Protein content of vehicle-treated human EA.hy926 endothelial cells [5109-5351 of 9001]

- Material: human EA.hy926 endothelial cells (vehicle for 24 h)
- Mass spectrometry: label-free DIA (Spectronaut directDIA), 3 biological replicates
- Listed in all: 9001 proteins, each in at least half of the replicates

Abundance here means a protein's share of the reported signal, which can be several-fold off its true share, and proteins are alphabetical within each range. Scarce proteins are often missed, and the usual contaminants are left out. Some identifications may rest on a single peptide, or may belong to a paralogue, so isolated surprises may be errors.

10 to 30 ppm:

| gene | protein id | protein name |
| --- | --- | --- |
| A0A4D5RA83 | A0A4D5RA83 | Uncharacterized protein |
| A1BG | P04217 | Alpha-1B-glycoprotein |
| ACAD10 | Q6JQN1 | Acyl-CoA dehydrogenase family member 10 |
| ADAM9 | Q13443 | Disintegrin and metalloproteinase domain-containing protein 9 |
| ADGRL2 | O95490 | Adhesion G protein-coupled receptor L2 |
| AFG2B | Q9BVQ7 | ATPase family gene 2 protein homolog B |
| AGFG2 | O95081 | Arf-GAP domain and FG repeat-containing protein 2 |
| ALG11 | Q2TAA5 | GDP-Man:Man(3)GlcNAc(2)-PP-Dol alpha-1,2-mannosyltransferase |
| ALKBH5 | Q6P6C2 | RNA demethylase ALKBH5 |
| APLP1 | P51693 | Amyloid beta precursor like protein 1 |
| ARK2N | Q96B23 | Protein ARK2N |
| ARSB | P15848 | Arylsulfatase B |
| ASB9 | Q96DX5 | Ankyrin repeat and SOCS box protein 9 |
| ATAD5 | Q96QE3 | ATPase family AAA domain-containing protein 5 |
| ATP8B1 | O43520 | Phospholipid-transporting ATPase IC |
| ATRIP | Q8WXE1 | ATR-interacting protein |
| B4DH44 | B4DH44 | mitogen-activated protein kinase kinase |
| B4DLY4 | B4DLY4 | Aconitate hydratase, mitochondrial |
| B4E2V3 | B4E2V3 | non-specific serine/threonine protein kinase |
| BABAM1 | Q9NWV8 | BRISC and BRCA1-A complex member 1 |
| BAIAP2L1 | Q9UHR4 | BAR/IMD domain-containing adapter protein 2-like 1 |
| BIN3 | Q9NQY0 | Bridging integrator 3 |
| BLOC1S4 | Q9NUP1 | Biogenesis of lysosome-related organelles complex 1 subunit 4 |
| BOLA3 | Q53S33 | BolA-like protein 3 |
| BORCS5 | Q969J3 | BLOC-1-related complex subunit 5 |
| C14orf119 | Q9NWQ9 | Uncharacterized protein C14orf119 |
| C1GALT1 | Q9NS00 | Glycoprotein-N-acetylgalactosamine 3-beta-galactosyltransferase 1 |
| C1QTNF5 | Q9BXJ0 | Complement C1q tumor necrosis factor-related protein 5 |
| C2CD6 | Q53TS8 | Cation channel sperm-associated targeting subunit tau |
| CAAP1 | Q9H8G2 | Caspase activity and apoptosis inhibitor 1 |
| CAV2 | P51636 | Caveolin-2 |
| CCDC127 | Q96BQ5 | Coiled-coil domain-containing protein 127 |
| CCNC | P24863 | Cyclin-C |
| CDIPT | O14735 | CDP-diacylglycerol--inositol 3-phosphatidyltransferase |
| CDK11A | Q9UQ88 | Cyclin-dependent kinase 11A |
| CDS2 | O95674 | Phosphatidate cytidylyltransferase 2 |
| CDYL2 | Q8N8U2 | Chromodomain Y-like protein 2 |
| CENPI | Q92674 | Centromere protein I |
| CEP131 | Q9UPN4 | Centrosomal protein of 131 kDa |
| CEP43 | O95684 | Centrosomal protein 43 |
| CGN | Q9P2M7 | Cingulin |
| CHM | P24386 | Rab proteins geranylgeranyltransferase component A 1 |
| CHMP3 | Q9Y3E7 | Charged multivesicular body protein 3 |
| CHUK | O15111 | Inhibitor of nuclear factor kappa-B kinase subunit alpha |
| CLDND1 | A0A0R4J2F2 | Claudin domain containing 1 |
| CMC2 | Q9NRP2 | COX assembly mitochondrial protein 2 homolog |
| COL18A1 | P39060 | Collagen alpha-1(XVIII) chain |
| COMMD7 | Q86VX2 | COMM domain-containing protein 7 |
| COQ3 | Q9NZJ6 | Ubiquinone biosynthesis O-methyltransferase, mitochondrial |
| CORO1A | P31146 | Coronin-1A |
| COX14 | Q96I36 | Cytochrome c oxidase assembly protein COX14 |
| CPT2 | P23786 | Carnitine O-palmitoyltransferase 2, mitochondrial |
| CRBN | Q96SW2 | Protein cereblon |
| CTIF | O43310 | CBP80/20-dependent translation initiation factor |
| DDX55 | Q8NHQ9 | ATP-dependent RNA helicase DDX55 |
| DNAJB9 | Q9UBS3 | DnaJ homolog subfamily B member 9 |
| DOLK | Q9UPQ8 | Dolichol kinase |
| DPY19L4 | Q7Z388 | Probable C-mannosyltransferase DPY19L4 |
| DPYS | Q14117 | Dihydropyrimidinase |
| DPYSL4 | O14531 | Dihydropyrimidinase-related protein 4 |
| DTX3 | Q8N9I9 | Probable E3 ubiquitin-protein ligase DTX3 |
| DVL2 | O14641 | Segment polarity protein dishevelled homolog DVL-2 |
| DYNLT1 | P63172 | Dynein light chain Tctex-type 1 |
| EDEM2 | Q9BV94 | ER degradation-enhancing alpha-mannosidase-like protein 2 |
| ELOVL1 | Q9BW60 | Very long chain fatty acid elongase 1 |
| EPG5 | Q9HCE0 | Ectopic P granules protein 5 homolog |
| EPN2 | O95208 | Epsin-2 |
| ERF | P50548 | ETS domain-containing transcription factor ERF |
| FADS3 | Q9Y5Q0 | Fatty acid desaturase 3 |
| FAH | P16930 | Fumarylacetoacetase |
| FAM120B | Q96EK7 | Constitutive coactivator of peroxisome proliferator-activated receptor gamma |
| FAM171A1 | Q5VUB5 | Protein FAM171A1 |
| FAU | P62861 | Ubiquitin-like FUBI-ribosomal protein eS30 fusion protein |
| FBN2 | P35556 | Fibrillin-2 |
| FEZ2 | Q9UHY8 | Fasciculation and elongation protein zeta-2 |
| FHIP2B | Q86V87 | FHF complex subunit HOOK-interacting protein 2B |
| FLJ00144 | Q8TEP9 | FLJ00144 protein |
| FOSL1 | P15407 | Fos-related antigen 1 |
| FOSL2 | P15408 | Fos-related antigen 2 |
| GBP1 | P32455 | Guanylate-binding protein 1 |
| GNB5 | H0YNW7 | Guanine nucleotide-binding protein subunit beta-5 |
| GPATCH1 | Q9BRR8 | G patch domain-containing protein 1 |
| GSTCD | Q8NEC7 | Glutathione S-transferase C-terminal domain-containing protein |
| GTF2E2 | P29084 | Transcription initiation factor IIE subunit beta |
| GTPBP6 | O43824 | Putative GTP-binding protein 6 |
| GTPBP8 | Q8N3Z3 | GTP-binding protein 8 |
| GTSE1 | Q9NYZ3 | G2 and S phase-expressed protein 1 |
| hCG_1984214 | I3L0E3 | HCG1984214, isoform CRA_a |
| HEATR3 | Q7Z4Q2 | HEAT repeat-containing protein 3 |
| IFI44 | Q8TCB0 | Interferon-induced protein 44 |
| IFT56 | A0AVF1 | Intraflagellar transport protein 56 |
| IGF1R | P08069 | Insulin-like growth factor 1 receptor |
| INTS6 | Q9UL03 | Integrator complex subunit 6 |
| IQSEC2 | Q5JU85 | IQ motif and SEC7 domain-containing protein 2 |
| IRAK1 | P51617 | Interleukin-1 receptor-associated kinase 1 |
| ISCA1 | Q9BUE6 | Iron-sulfur cluster assembly 1 homolog, mitochondrial |
| ITFG1 | Q8TB96 | T-cell immunomodulatory protein |
| ITM2B | Q9Y287 | Integral membrane protein 2B |
| ITPKC | Q96DU7 | Inositol-trisphosphate 3-kinase C |
| KANK1 | Q14678 | KN motif and ankyrin repeat domain-containing protein 1 |
| KIF14 | Q15058 | Kinesin-like protein KIF14 |
| KIF18B | Q86Y91 | Kinesin-like protein KIF18B |
| KMT2D | O14686 | Histone-lysine N-methyltransferase 2D |
| KSR1 | Q8IVT5 | Kinase suppressor of Ras 1 |
| LAMTOR5 | O43504 | Ragulator complex protein LAMTOR5 |
| LIN54 | Q6MZP7 | Protein lin-54 homolog |
| LSM4 | Q9Y4Z0 | U6 snRNA-associated Sm-like protein LSm4 |
| LYPLA2 | O95372 | Acyl-protein thioesterase 2 |
| LYRM2 | Q9NU23 | LYR motif-containing protein 2 |
| MACIR | Q96GV9 | Macrophage immunometabolism regulator |
| MAFG | O15525 | Transcription factor MafG |
| MAN2B2 | Q9Y2E5 | Epididymis-specific alpha-mannosidase |
| MAOA | P21397 | Amine oxidase [flavin-containing] A |
| MAP1LC3A | Q9H492 | Microtubule-associated protein 1 light chain 3 alpha |
| MCEE | Q96PE7 | Methylmalonyl-CoA epimerase, mitochondrial |
| METAP1 | P53582 | Methionine aminopeptidase 1 |
| MGA | A0A994J6L2 | MAX dimerization protein MGA |
| MIX23 | Q4VC31 | Protein MIX23 |
| MMP2 | P08253 | 72 kDa type IV collagenase |
| MRGBP | Q9NV56 | MRG/MORF4L-binding protein |
| MRPL42 | Q9Y6G3 | Large ribosomal subunit protein mL42 |
| MRPL57 | Q9BQC6 | Large ribosomal subunit protein mL63 |
| MTPAP | Q9NVV4 | Poly(A) RNA polymerase, mitochondrial |
| MVD | P53602 | Diphosphomevalonate decarboxylase |
| MYD88 | Q99836 | Myeloid differentiation primary response protein MyD88 |
| NAV3 | Q8IVL0 | Neuron navigator 3 |
| NCAPH2 | Q6IBW4 | Condensin-2 complex subunit H2 |
| NCOA6 | Q14686 | Nuclear receptor coactivator 6 |
| ND6 | A0A023I7W4 | NADH-ubiquinone oxidoreductase chain 6 |
| NDST1 | P52848 | Bifunctional heparan sulfate N-deacetylase/N-sulfotransferase 1 |
| NDUFA6 | P56556 | NADH dehydrogenase [ubiquinone] 1 alpha subcomplex subunit 6 |
| NF1 | P21359 | Neurofibromin |
| NIPSNAP2 | O75323 | Protein NipSnap homolog 2 |
| NMT2 | O60551 | Glycylpeptide N-tetradecanoyltransferase 2 |
| NOL3 | O60936 | Nucleolar protein 3 |
| NOTCH1 | P46531 | Neurogenic locus notch homolog protein 1 |
| NOVA1 | J3KQU3 | NOVA alternative splicing regulator 1 |
| NSA2 | O95478 | Ribosome biogenesis protein NSA2 homolog |
| NSMCE2 | Q96MF7 | E3 SUMO-protein ligase NSE2 |
| NTMT1 | Q9BV86 | N-terminal Xaa-Pro-Lys N-methyltransferase 1 |
| NUP42 | O15504 | Nucleoporin NUP42 |
| OMA1 | Q96E52 | Metalloendopeptidase OMA1, mitochondrial |
| OSBPL2 | Q9H1P3 | Oxysterol-binding protein-related protein 2 |
| OTUD4 | Q01804 | OTU domain-containing protein 4 |
| PCBD1 | P61457 | Pterin-4-alpha-carbinolamine dehydratase |
| PHACTR4 | Q8IZ21 | Phosphatase and actin regulator 4 |
| PHF19 | Q5T6S3 | PHD finger protein 19 |
| PHKA1 | P46020 | Phosphorylase b kinase regulatory subunit alpha, skeletal muscle isoform |
| PIEZO1 | Q92508 | Piezo-type mechanosensitive ion channel component 1 |
| PLEKHF2 | Q9H8W4 | Pleckstrin homology domain-containing family F member 2 |
| PLEKHO2 | Q8TD55 | Pleckstrin homology domain-containing family O member 2 |
| PMS1 | P54277 | PMS1 protein homolog 1 |
| POLR3H | Q9Y535 | DNA-directed RNA polymerase III subunit RPC8 |
| POM121C | A8CG34 | Nuclear envelope pore membrane protein POM 121C |
| PPM1A | P35813 | Protein phosphatase 1A |
| PPM1D | O15297 | Protein phosphatase 1D |
| PRAG1 | Q86YV5 | Inactive tyrosine-protein kinase PRAG1 |
| PROSER2 | Q86WR7 | Proline and serine-rich protein 2 |
| PRPF39 | Q86UA1 | Pre-mRNA-processing factor 39 |
| PRUNE2 | A0A088AWP5 | Protein prune homolog 2 |
| PSMB10 | P40306 | Proteasome subunit beta type-10 |
| PTPN9 | Q6IQ43 | PTPN9 protein |
| PTPRK | Q15262 | Receptor-type tyrosine-protein phosphatase kappa |
| PTPRM | P28827 | Receptor-type tyrosine-protein phosphatase mu |
| PTRH1 | Q86Y79 | Peptidyl-tRNA hydrolase |
| R4GNH3 | R4GNH3 | cDNA FLJ75299, highly similar to Xenopus laevis proteasome (prosome, macropain) 26S subunit, ATPase 3, mRNA |
| RAB2B | Q8WUD1 | Ras-related protein Rab-2B |
| RAB3A | P20336 | Ras-related protein Rab-3A |
| RB1CC1 | Q8TDY2 | RB1-inducible coiled-coil protein 1 |
| RINT1 | Q6NUQ1 | RAD50-interacting protein 1 |
| RPUSD2 | Q8IZ73 | Pseudouridylate synthase RPUSD2 |
| RRP36 | Q96EU6 | Ribosomal RNA processing protein 36 homolog |
| RUSF1 | Q96GQ5 | RUS family member 1 |
| SBF1 | O95248 | Myotubularin-related protein 5 |
| SCD | O00767 | Stearoyl-CoA desaturase |
| SEMA3C | Q99985 | Semaphorin-3C |
| SFXN4 | Q6P4A7 | Sideroflexin-4 |
| SGCE | A0A2R8Y4E3 | Epsilon-sarcoglycan |
| SGF29 | Q96ES7 | SAGA-associated factor 29 |
| SH3D19 | A0A0U1RQE4 | SH3 domain containing 19 |
| SIRT2 | Q8IXJ6 | NAD-dependent protein deacetylase sirtuin-2 |
| SKA1 | Q96BD8 | SKA complex subunit 1 |
| SKA3 | Q8IX90 | Spindle and kinetochore-associated protein 3 |
| SLC12A6 | Q9UHW9 | Solute carrier family 12 member 6 |
| SLC41A2 | Q96JW4 | Solute carrier family 41 member 2 |
| SMNDC1 | O75940 | Survival of motor neuron-related-splicing factor 30 |
| SMPD1 | P17405 | Sphingomyelin phosphodiesterase |
| SMS | P52788 | Spermine synthase |
| SNX11 | Q9Y5W9 | Sorting nexin-11 |
| SORBS2 | O94875 | Sorbin and SH3 domain-containing protein 2 |
| SP110 | Q9HB58 | Sp110 nuclear body protein |
| SPC25 | Q9HBM1 | Kinetochore protein Spc25 |
| SPHK1 | Q9NYA1 | Sphingosine kinase 1 |
| SPOCD1 | Q05C62 | SPOCD1 protein |
| SQLE | Q14534 | Squalene monooxygenase |
| STARD13 | Q9Y3M8 | StAR-related lipid transfer protein 13 |
| STRN4 | Q9NRL3 | Striatin-4 |
| TADA3 | O75528 | Transcriptional adapter 3 |
| TAF2 | Q6P1X5 | Transcription initiation factor TFIID subunit 2 |
| TANC1 | Q9C0D5 | Protein TANC1 |
| TANK | Q92844 | TRAF family member-associated NF-kappa-B activator |
| TARBP2 | Q15633 | RISC-loading complex subunit TARBP2 |
| TCP11L1 | Q9NUJ3 | T-complex protein 11-like protein 1 |
| TERF2 | Q15554 | Telomeric repeat-binding factor 2 |
| TIMM17A | Q99595 | Mitochondrial import inner membrane translocase subunit Tim17-A |
| TLR3 | O15455 | Toll-like receptor 3 |
| TMEM209 | Q96SK2 | Transmembrane protein 209 |
| TMEM230 | Q96A57 | Transmembrane protein 230 |
| TMEM256 | Q8N2U0 | Transmembrane protein 256 |
| TMEM41B | Q5BJD5 | Transmembrane protein 41B |
| TMEM97 | Q5BJF2 | Sigma intracellular receptor 2 |
| TOMM6 | Q96B49 | Mitochondrial import receptor subunit TOM6 homolog |
| TOP3B | O95985 | DNA topoisomerase 3-beta-1 |
| TPCN1 | F8VVY9 | Two pore segment channel 1 |
| TREX1 | Q9NSU2 | Three-prime repair exonuclease 1 |
| TRIO | O75962 | Triple functional domain protein |
| TRUB2 | O95900 | Pseudouridylate synthase TRUB2, mitochondrial |
| TSC22D2 | O75157 | TSC22 domain family protein 2 |
| TSC22D4 | Q9Y3Q8 | TSC22 domain family protein 4 |
| TSPYL1 | Q9H0U9 | Testis-specific Y-encoded-like protein 1 |
| TTC9C | Q8N5M4 | Tetratricopeptide repeat protein 9C |
| TUBAL3 | A6NHL2 | Tubulin alpha chain-like 3 |
| TXLNG | Q9NUQ3 | Gamma-taxilin |
| TYK2 | P29597 | Non-receptor tyrosine-protein kinase TYK2 |
| UBAP2 | Q5T6F2 | Ubiquitin-associated protein 2 |
| UBE2J2 | Q8N2K1 | Ubiquitin-conjugating enzyme E2 J2 |
| UBR2 | Q8IWV8 | E3 ubiquitin-protein ligase UBR2 |
| UBXN6 | Q9BZV1 | UBX domain-containing protein 6 |
| UQCR11 | O14957 | Cytochrome b-c1 complex subunit 10 |
| UQCRH | P07919 | Cytochrome b-c1 complex subunit 6, mitochondrial |
| USP13 | Q92995 | Ubiquitin carboxyl-terminal hydrolase 13 |
| USP9Y | O00507 | Ubiquitin carboxyl-terminal hydrolase 9Y |
| VPS26B | Q4G0F5 | Vacuolar protein sorting-associated protein 26B |
| WAPL | Q7Z5K2 | Wings apart-like protein homolog |
| WDR13 | Q9H1Z4 | WD repeat-containing protein 13 |
| WDR45 | Q9Y484 | WD repeat domain phosphoinositide-interacting protein 4 |
| WWTR1 | Q9GZV5 | WW domain-containing transcription regulator protein 1 |
| YBEY | P58557 | Endoribonuclease YbeY |
| YRDC | Q86U90 | Threonylcarbamoyl-AMP synthase |
| YTHDF1 | Q9BYJ9 | YTH domain-containing family protein 1 |
| ZNF24 | P17028 | Zinc finger protein 24 |
| ZNF384 | Q8TF68 | Zinc finger protein 384 |
| ZRANB2 | O95218 | Zinc finger Ran-binding domain-containing protein 2 |